**SAUSA300_1463 – Bacilliredoxin SAUSA300_1463, Staphylococcus aureus**

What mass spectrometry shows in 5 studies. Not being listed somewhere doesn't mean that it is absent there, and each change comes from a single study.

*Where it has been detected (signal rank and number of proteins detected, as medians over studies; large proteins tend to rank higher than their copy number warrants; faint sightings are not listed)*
* cultured cells; no. 580 of 1500 (5 studies, 380 to 730)

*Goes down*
* Staphylococcus aureus JE2 (MRSA) cultures grown on agar | growth on bovine serum vs growth on BHI | 2.4x (n=5)
* Staphylococcus aureus JE2 (MRSA) cultures grown on agar | growth in milk vs growth on BHI | 4.2x (n=5)
* Staphylococcus aureus JE2 (MRSA) cultures grown on agar | growth in milk vs growth on bovine serum | 1.6x (n=5)